== Flagellin C (flaC), Vibrio cholerae [P0C6C5] ==

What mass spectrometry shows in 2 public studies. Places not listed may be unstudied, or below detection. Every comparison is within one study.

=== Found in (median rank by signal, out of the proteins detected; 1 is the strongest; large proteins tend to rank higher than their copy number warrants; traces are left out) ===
cultured cells | #220 of 2200 (1 study)

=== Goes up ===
luxO knockout vs wild type, in Vibrio cholerae cells: 1.9-fold (n=4)

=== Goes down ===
rssP::kan mutant vs wild type, in isolated membrane fraction of Vibrio cholerae N16961 grown in LB broth: 2.6-fold (n=2)
rpoN knockout vs wild type, in Vibrio cholerae cells: 3.7-fold (n=4)
luxO and hapR double knockout vs luxO knockout, in Vibrio cholerae cells: 1.6-fold (n=4)
rpoN knockout vs parent strain, in Vibrio cholerae N16961 cells: 5.4-fold (n=4)